Threonylcarbamoyl-AMP synthase (YRDC) in Gallus gallus [A0A3Q3A330]

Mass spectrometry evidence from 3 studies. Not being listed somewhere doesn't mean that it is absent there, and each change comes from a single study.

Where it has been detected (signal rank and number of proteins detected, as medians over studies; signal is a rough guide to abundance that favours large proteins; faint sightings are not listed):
• DT40 cells | #2100 of 4100 (1 study)
• midbrain | #3200 of 5800 (1 study)
• bursa of Fabricius (Gallus gallus with Reticuloendotheliosis virus) | #3500 of 5600 (1 study)